# PIGK – GPI-anchor transamidase, Gallus gallus

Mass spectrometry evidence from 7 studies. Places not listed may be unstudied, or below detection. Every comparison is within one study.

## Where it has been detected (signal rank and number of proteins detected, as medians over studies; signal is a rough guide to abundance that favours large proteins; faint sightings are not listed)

  bursa of Fabricius (Gallus gallus with Reticuloendotheliosis virus)	no. 2800 of 5600 (1 study)
  liver	no. 2800 of 5300 (1 study)
  chondrogenic micromass culture	no. 3000 of 5900 (1 study)
  brain	no. 3200 of 6300 (1 study)
  midbrain	no. 3200 of 5800 (1 study)
  DT40 cells	no. 3600 of 6100 (1 study)

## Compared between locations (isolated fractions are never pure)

  migrasomes (collagen) vs cell body [Gallus gallus embryo cells]: 3.2x higher (n=3)
  migrasomes (trypsin) vs cell body [Gallus gallus embryo cells]: 2.7x higher (n=2)